**Cer 17:0;O3/24:1**

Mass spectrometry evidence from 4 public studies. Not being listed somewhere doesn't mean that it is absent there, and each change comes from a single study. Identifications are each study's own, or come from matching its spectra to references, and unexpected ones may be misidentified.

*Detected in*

- aortic valve (Homo sapiens)  1 study
- MIA PaCa-2 cells (Homo sapiens)  1 study
- blood (Homo sapiens)  1 study
- liver (Mus musculus)  1 study

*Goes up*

- tricuspid aortic valve tissue from female patients with fibro-calcific aortic valve disease; fibrotic vs mildly diseased section: 6.1× (n=6)
- tricuspid aortic valve tissue from female patients with fibro-calcific aortic valve disease; calcific vs mildly diseased section: 5.5× (n=6)
- tricuspid aortic valve tissue from male patients with fibro-calcific aortic valve disease; calcific vs mildly diseased section: 2.9× (n=8)
- bicuspid aortic valve tissue from female patients with fibro-calcific aortic valve disease; calcific vs mildly diseased section: 4.9× (n=4)